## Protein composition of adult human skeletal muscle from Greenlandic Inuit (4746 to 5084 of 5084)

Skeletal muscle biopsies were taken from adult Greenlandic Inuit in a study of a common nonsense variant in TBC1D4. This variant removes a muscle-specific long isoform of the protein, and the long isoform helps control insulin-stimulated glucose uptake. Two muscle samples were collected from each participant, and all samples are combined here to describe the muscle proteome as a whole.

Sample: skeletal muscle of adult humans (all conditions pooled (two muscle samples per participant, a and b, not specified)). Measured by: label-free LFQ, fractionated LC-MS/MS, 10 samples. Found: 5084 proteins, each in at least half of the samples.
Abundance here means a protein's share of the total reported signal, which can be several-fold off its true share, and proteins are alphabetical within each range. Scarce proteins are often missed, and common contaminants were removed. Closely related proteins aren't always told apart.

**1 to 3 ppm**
Acyl-CoA dehydrogenase family member 10 (ACAD10); Disintegrin and metalloproteinase domain-containing protein 10 (ADAM10); Acireductone dioxygenase (ADI1); 1-acyl-sn-glycerol-3-phosphate acyltransferase epsilon (AGPAT5); A-kinase anchor protein 8-like (AKAP8L); Retinaldehyde dehydrogenase 3 (ALDH1A3); Alpha-methylacyl-CoA racemase (AMACR); Amphiphysin (AMPH); Rho GTPase-activating protein 12 (ARHGAP12); Rho guanine nucleotide exchange factor 37 (ARHGEF37); Ankyrin repeat and SOCS box protein 15 (ASB15); Autophagy protein 5 (ATG5); Atlastin-1 (ATL1); Phospholipid-transporting ATPase IB (ATP8A2); BBSome complex member BBS2 (BBS2); Bridge-like lipid transfer protein family member 3A (BLTP3A); Vesicle transport protein SEC20 (BNIP1); Butyrophilin subfamily 3 member A1 (BTN3A1); Uncharacterized protein C15orf61 (C15orf61); Uncharacterized protein C6orf47 (C6orf47); Complement component C8 alpha chain (C8A); Rab proteins geranylgeranyltransferase component A 2 (CHML); Charged multivesicular body protein 4a (CHMP4A); H(+)/Cl(-) exchange transporter 7 (CLCN7).
Connector enhancer of kinase suppressor of ras 1 (CNKSR1); CCR4-NOT transcription complex subunit 4 (CNOT4); COMM domain-containing protein 5 (COMMD5); COMM domain-containing protein 7 (COMMD7); Beta-catenin-like protein 1 (CTNNBL1); CWF19-like protein 1 (CWF19L1); CYFIP-related Rac1 interactor A (CYRIA); Dephospho-CoA kinase domain-containing protein (DCAKD); Exosome complex exonuclease RRP44 (DIS3); DnaJ homolog subfamily C member 2 (DNAJC2); Dual specificity protein phosphatase 13A (DUSP13A); Probable rRNA-processing protein EBP2 (EBNA1BP2); ER degradation-enhancing alpha-mannosidase-like protein 3 (EDEM3); Ephrin-B1 (EFNB1); ELMO domain-containing protein 2 (ELMOD2); Elongator complex protein 2 (ELP2); Ectonucleotide pyrophosphatase/phosphodiesterase family member 1 (ENPP1); Bis(5'-adenosyl)-triphosphatase ENPP4 (ENPP4); Ectonucleoside triphosphate diphosphohydrolase 3 (ENTPD3); Epsin-2 (EPN2); Ergosterol biosynthetic protein 28 homolog (ERG28); Endoplasmic reticulum lectin 1 (ERLEC1); Endothelial cell-selective adhesion molecule (ESAM); Coagulation factor V (F5).
Phenylalanine--tRNA ligase, mitochondrial (FARS2); Ficolin-3 (FCN3); Squalene synthase (FDFT1); Peptidyl-prolyl cis-trans isomerase FKBP9 (FKBP9); Folate receptor beta (FOLR2); GA-binding protein alpha chain (GABPA); ADP-ribosylation factor-binding protein GGA1 (GGA1); Geranylgeranyl pyrophosphate synthase (GGPS1); Glutathione hydrolase 5 proenzyme (GGT5); GIMAP1-GIMAP5 readthrough (GIMAP1-GIMAP5); GTPase IMAP family member 4 (GIMAP4); Golgin subfamily A member 2 (GOLGA2); GrpE protein homolog 1, mitochondrial (GRPEL1); Glutamate-rich WD repeat-containing protein 1 (GRWD1); Guanylate cyclase soluble subunit alpha-2 (GUCY1A2); 2-hydroxyacyl-CoA lyase 1 (HACL1); Histone deacetylase 1 (HDAC1); 5'-deoxynucleotidase HDDC2 (HDDC2); HLA class I histocompatibility antigen, alpha chain G (HLA-G); Intraflagellar transport protein 25 homolog (IFT25); Insulin-like growth factor 2 mRNA-binding protein 2 (IGF2BP2); Insulin-like growth factor-binding protein complex acid labile subunit (IGFALS); Importin-11 (IPO11); Importin-13 (IPO13).
Insulin receptor substrate 1 (IRS1); Integrin alpha-3 (ITGA3); Bifunctional arginine demethylase and lysyl-hydroxylase JMJD6 (JMJD6); Kelch repeat and BTB domain-containing protein 2 (KBTBD2); E3 ubiquitin-protein ligase KCMF1 (KCMF1); Lysine-specific histone demethylase 1A (KDM1A); Kinesin light chain 4 (KLC4); LHFPL tetraspan subfamily member 6 protein (LHFPL6); Lipoyl synthase, mitochondrial (LIAS); Latent-transforming growth factor beta-binding protein 1 (LTBP1); Complex III assembly factor LYRM7 (LYRM7); Cation-dependent mannose-6-phosphate receptor (M6PR); Mitogen-activated protein kinase 8 (MAPK8); Acyl-coenzyme A thioesterase MBLAC2 (MBLAC2); Calcium uptake protein 3, mitochondrial (MICU3); Mitochondrial dynamics protein MID49 (MIEF2); Target of rapamycin complex subunit LST8 (MLST8); Large ribosomal subunit protein mL41 (MRPL41); Large ribosomal subunit protein mL49 (MRPL49); Exosome RNA helicase MTR4 (MTREX); Protein MTSS 1 (MTSS1); Diphosphomevalonate decarboxylase (MVD); Interferon-induced GTP-binding protein Mx2 (MX2); Unconventional myosin-XV (MYO15A).
NEDD4-binding protein 2 (N4BP2); Nuclear autoantigenic sperm protein (NASP); Neural cell adhesion molecule 1 (NCAM1); Neuronal growth regulator 1 (NEGR1); Nuclear factor of activated T-cells, cytoplasmic 1 (NFATC1); NFU1 iron-sulfur cluster scaffold homolog, mitochondrial (NFU1); Na(+)/H(+) exchange regulatory cofactor NHE-RF2 (NHERF2); Neuronal PAS domain-containing protein 3 (NPAS3); Nucleoporin p58/p45 (NUP58); Inositol polyphosphate 5-phosphatase OCRL (OCRL); p21-activated protein kinase-interacting protein 1 (PAK1IP1); Protein PALS2 (PALS2); Protein mono-ADP-ribosyltransferase PARP10 (PARP10); Protein PAT1 homolog 1 (PATL1); Proline-, glutamic acid- and leucine-rich protein 1 (PELP1); Peroxisomal ATPase PEX1 (PEX1); Phosphatidylinositol 4,5-bisphosphate 3-kinase catalytic subunit alpha isoform (PIK3CA); Membrane-associated phosphatidylinositol transfer protein 2 (PITPNM2); Lysosomal phospholipase A and acyltransferase (PLA2G15); Tissue-type plasminogen activator (PLAT); 1-phosphatidylinositol 4,5-bisphosphate phosphodiesterase gamma-2 (PLCG2); Proteasome assembly chaperone 1 (PSMG1); Protein tyrosine phosphatase type IVA 1 (PTP4A1); Ras-related protein Rab-23 (RAB23).
Rab5 GDP/GTP exchange factor (RABGEF1); Ran-binding protein 9 (RANBP9); DNA-binding protein REPIN1 (REPIN1); Raftlin (RFTN1); E3 ubiquitin-protein ligase RING1 (RING1); E3 ubiquitin-protein ligase RNF146 (RNF146); E3 ubiquitin-protein ligase RNF19A (RNF19A); mRNA cap guanine-N(7) methyltransferase (RNMT); Protein XRP2 (RP2); Replication protein A 32 kDa subunit (RPA2); Replication protein A 14 kDa subunit (RPA3); Ribonucleoside-diphosphate reductase large subunit (RRM1); Protein S100-A8 (S100A8); Protein SCO2 homolog, mitochondrial (SCO2); SEC14-like protein 4 (SEC14L4); Protein sel-1 homolog 1 (SEL1L); Selenoprotein P (SELENOP); Splicing factor 1 (SF1); Sphingosine-1-phosphate lyase 1 (SGPL1); SH3 and multiple ankyrin repeat domains protein 3 (SHANK3); Nucleotide exchange factor SIL1 (SIL1); Proton-coupled zinc antiporter SLC30A9, mitochondrial (SLC30A9); Synaptosomal-associated protein 23 (SNAP23); Nuclear autoantigen Sp-100 (SP100).
START domain-containing protein 10 (STARD10); Signal transducer and activator of transcription 6 (STAT6); Stonin-2 (STON2); Transcription initiation factor TFIID subunit 2 (TAF2); TBC1 domain family member 1 (TBC1D1); TBC1 domain family member 5 (TBC1D5); T-cell activation inhibitor, mitochondrial (TCAIM); Transcription elongation factor, mitochondrial (TEFM); TLC domain-containing protein 4 (TLCD4); Complex I assembly factor TMEM126B, mitochondrial (TMEM126B); Transmembrane protein 263 (TMEM263); Transmembrane and ubiquitin-like domain-containing protein 1 (TMUB1); TraB domain-containing protein (TRABD); TNF receptor-associated factor 2 (TRAF2); Trafficking protein particle complex subunit 8 (TRAPPC8); E3 ubiquitin-protein ligase TRIM7 (TRIM7); Ubiquitin-like modifier-activating enzyme 7 (UBA7); NEDD8-conjugating enzyme UBE2F (UBE2F); E3 ubiquitin-protein ligase UBR2 (UBR2); Ubiquinol-cytochrome c reductase complex assembly factor 2 (UQCC2); Ubiquitin carboxyl-terminal hydrolase 28 (USP28); tRNA (34-2'-O)-methyltransferase regulator WDR6 (WDR6); Protein YIF1A (YIF1A); Zinc finger RNA-binding protein (ZFR).
Zinc finger FYVE domain-containing protein 21 (ZFYVE21).

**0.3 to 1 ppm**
Acyl-CoA-binding domain-containing protein 6 (ACBD6); Ankyrin repeat and LEM domain-containing protein 2 (ANKLE2); AP-4 complex subunit beta-1 (AP4B1); Beta-arrestin-2 (ARRB2); Ankyrin repeat and SOCS box protein 1 (ASB1); Ankyrin repeat and SOCS box protein 10 (ASB10); Calcium-transporting ATPase type 2C member 1 (ATP2C1); V-type proton ATPase subunit F (ATP6V1F); Attractin (ATRN); Dehydrogenase/reductase SDR family member 6 (BDH2); Baculoviral IAP repeat-containing protein 2 (BIRC2); E3 ubiquitin-protein ligase CBL (CBL); CD5 antigen-like (CD5L); Centrosomal protein of 162 kDa (CEP162); Acetylcholine receptor subunit beta (CHRNB1); CDGSH iron-sulfur domain-containing protein 3, mitochondrial (CISD3); UMP-CMP kinase 2, mitochondrial (CMPK2); Collagen alpha-1(VIII) chain (COL8A1); Cytoplasmic polyadenylation element-binding protein 4 (CPEB4); Cysteine and glycine-rich protein 2 (CSRP2); CXXC-type zinc finger protein 5 (CXXC5); Dynactin subunit 5 (DCTN5); Deoxyribonuclease-2-alpha (DNASE2).
Dolichol-phosphate mannosyltransferase subunit 3 (DPM3); Dual specificity protein phosphatase 12 (DUSP12); 3-beta-hydroxysteroid-Delta(8),Delta(7)-isomerase (EBP); EEF1A lysine methyltransferase 1 (EEF1AKMT1); Elongator complex protein 6 (ELP6); GTPase Era, mitochondrial (ERAL1); Endoplasmic reticulum-Golgi intermediate compartment protein 3 (ERGIC3); Exosome complex component RRP4 (EXOSC2); Exosome complex component MTR3 (EXOSC6); Protein phosphatase EYA3 (EYA3); Protein phosphatase EYA4 (EYA4); F-box/LRR-repeat protein 18 (FBXL18); F-box only protein 21 (FBXO21); Fetuin-B (FETUB); Secreted frizzled-related protein 3 (FRZB); GRB2-associated-binding protein 1 (GAB1); Guanine nucleotide-binding protein G(i) subunit alpha-1 (GNAI1); Genetic suppressor element 1 (GSE1); Hemoglobin subunit theta-1 (HBQ1); Hematopoietic lineage cell-specific protein (HCLS1); Hexosaminidase D (HEXD); Huntingtin-interacting protein 1 (HIP1); Serine protease HTRA1 (HTRA1).
Putative hydroxypyruvate isomerase (HYI); Indoleamine 2,3-dioxygenase 1 (IDO1); Interferon-induced protein with tetratricopeptide repeats 5 (IFIT5); Interferon-related developmental regulator 2 (IFRD2); Interleukin-6 receptor subunit beta (IL6ST); Inositol polyphosphate 5-phosphatase K (INPP5K); Probable E3 ubiquitin-protein ligase IRF2BPL (IRF2BPL); Protein ITPRID2 (ITPRID2); Influenza virus NS1A-binding protein (IVNS1ABP); Delayed-rectifier potassium channel regulatory subunit KCNS1 (KCNS1); Galectin-8 (LGALS8); Octanoyl-[acyl-carrier-protein]:protein N-octanoyltransferase LIPT2, mitochondrial (LIPT2); Lipase maturation factor 2 (LMF2); Acyl-CoA:lysophosphatidylglycerol acyltransferase 1 (LPGAT1); Leucine-rich repeats and immunoglobulin-like domains protein 1 (LRIG1); U6 snRNA-associated Sm-like protein LSm1 (LSM1); U6 snRNA-associated Sm-like protein LSm6 (LSM6); Cell growth-regulating nucleolar protein (LYAR); Alpha-mannosidase 2 (MAN2A1); E3 ubiquitin-protein ligase MIB1 (MIB1); Motile sperm domain-containing protein 1 (MOSPD1); DNA-3-methyladenine glycosylase (MPG); Ras-related protein M-Ras (MRAS).
rRNA methyltransferase 3, mitochondrial (MRM3); Large ribosomal subunit protein bL17m (MRPL17); Small ribosomal subunit protein uS7m (MRPS7); Mitochondrial amidoxime-reducing component 1 (MTARC1); Mevalonate kinase (MVK); Nuclear receptor coactivator 4 (NCOA4); Complex I intermediate-associated protein 30, mitochondrial (NDUFAF1); NADH dehydrogenase [ubiquinone] 1 alpha subcomplex assembly factor 2 (NDUFAF2); Non-homologous end-joining factor 1 (NHEJ1); Glycylpeptide N-tetradecanoyltransferase (NMT2); Nucleoporin NUP35 (NUP35); Protein O-GlcNAcase (OGA); Pantothenate kinase 2, mitochondrial (PANK2); PRKC apoptosis WT1 regulator protein (PAWR); PDZ and LIM domain protein 4 (PDLIM4); Type 2 phosphatidylinositol 4,5-bisphosphate 4-phosphatase (PIP4P2); Plakophilin-4 (PKP4); Putative phospholipase B-like 2 (PLBD2); Pleckstrin homology domain-containing family O member 2 (PLEKHO2); Protein phosphatase 1L (PPM1L); Protein phosphatase 1 regulatory subunit 14B (PPP1R14B); Serine/threonine-protein phosphatase 4 regulatory subunit 2 (PPP4R2); Mitochondrial ribonuclease P catalytic subunit (PRORP).
Phosphoserine phosphatase (PSPH); PX domain-containing protein kinase-like protein (PXK); Pyrroline-5-carboxylate reductase 2 (PYCR2); Partner of Y14 and mago (PYM1); Pyridine nucleotide-disulfide oxidoreductase domain-containing protein 1 (PYROXD1); Nicotinate-nucleotide pyrophosphorylase [carboxylating] (QPRT); Ras-related protein Rab-3A (RAB3A); Ras-related protein Rab-8B (RAB8B); Ral GTPase-activating protein subunit alpha-2 (RALGAPA2); Ras-related protein Rap-2b (RAP2B); Serine hydrolase RBBP9 (RBBP9); Retinol-binding protein 1 (RBP1); RalBP1-associated Eps domain-containing protein 1 (REPS1); Man(5)GlcNAc(2)-PP-dolichol translocation protein RFT1 (RFT1); Rhomboid-related protein 4 (RHBDD1); Regulator of MON1-CCZ1 complex (RMC1); E3 ubiquitin-protein ligase RNF181 (RNF181); E3 ubiquitin-protein ligase BRE1A (RNF20); Renalase (RNLS); RNA polymerase II-associated protein 3 (RPAP3); Ribosomal RNA processing protein 1 homolog A (RRP1); Ribosomal RNA-processing protein 8 (RRP8); N-sulphoglucosamine sulphohydrolase (SGSH).
Mitochondrial thiamine pyrophosphate carrier (SLC25A19); Kidney mitochondrial carrier protein 1 (SLC25A30); ADP/ATP translocase 4 (SLC25A31); Solute carrier family 2, facilitated glucose transporter member 3 (SLC2A3/SLC2A14); Proton-coupled amino acid transporter 2 (SLC36A2); Amino acid transporter heavy chain SLC3A2 (SLC3A2); SWI/SNF-related matrix-associated actin-dependent regulator of chromatin subfamily E member 1 (SMARCE1); Serine/threonine-protein kinase SMG1 (SMG1); Survival of motor neuron-related-splicing factor 30 (SMNDC1); Sorting nexin-21 (SNX21); Serine racemase (SRR); RNA polymerase II subunit A C-terminal domain phosphatase SSU72 (SSU72); Cohesin subunit SA-1 (STAG1); TGF-beta-activated kinase 1 and MAP3K7-binding protein 2 (TAB2); Transforming acidic coiled-coil-containing protein 1 (TACC1); Tubulin-specific chaperone cofactor E-like protein (TBCEL); Transducin beta-like protein 2 (TBL2); Ribosome quality control complex subunit TCF25 (TCF25); THO complex subunit 6 (THOC6); Tight junction protein ZO-3 (TJP3); Transmembrane protein 106B (TMEM106B); Transmembrane protein 120B (TMEM120B); Thiol S-methyltransferase TMT1B (TMT1B).
Protein O-mannosyl-transferase TMTC3 (TMTC3); TRAF2 and NCK-interacting protein kinase (TNIK); Trinucleotide repeat-containing gene 6B protein (TNRC6B); Torsin-3A (TOR3A); Trafficking kinesin-binding protein 1 (TRAK1); Trafficking protein particle complex subunit 2-like protein (TRAPPC2L); E3 ubiquitin-protein ligase TRIM21 (TRIM21); Tripartite motif-containing protein 26 (TRIM26); tRNA (adenine(58)-N(1))-methyltransferase, mitochondrial (TRMT61B); Ubiquilin-2 (UBQLN2); Ubiquitin carboxyl-terminal hydrolase 39 (USP39); Vacuolar protein sorting-associated protein 26B (VPS26B); Vacuolar protein sorting-associated protein 28 homolog (VPS28); von Willebrand factor A domain-containing protein 5A (VWA5A); WD repeat-containing protein 3 (WDR3); WD repeat-containing protein 62 (WDR62); Protein YIPF5 (YIPF5); Zinc finger FYVE domain-containing protein 16 (ZFYVE16); Zinc finger protein 746 (ZNF746).

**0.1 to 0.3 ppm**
BTB/POZ domain-containing protein 7 (BTBD7); Ubiquitin carboxyl-terminal hydrolase CYLD (CYLD); Exosome complex component RRP43 (EXOSC8); Filamin A-interacting protein 1-like (FILIP1L); GTPase IMAP family member 1 (GIMAP1); E3 ubiquitin-protein ligase MARCHF7 (MARCHF7); Small ribosomal subunit protein mS25 (MRPS25); 2'-5'-oligoadenylate synthase 2 (OAS2); Programmed cell death protein 2-like (PDCD2L); Thromboxane-A synthase (TBXAS1); Protein UXT (UXT); Transcriptional coactivator YAP1 (YAP1).

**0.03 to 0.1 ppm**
Striatin-interacting protein 1 (STRIP1).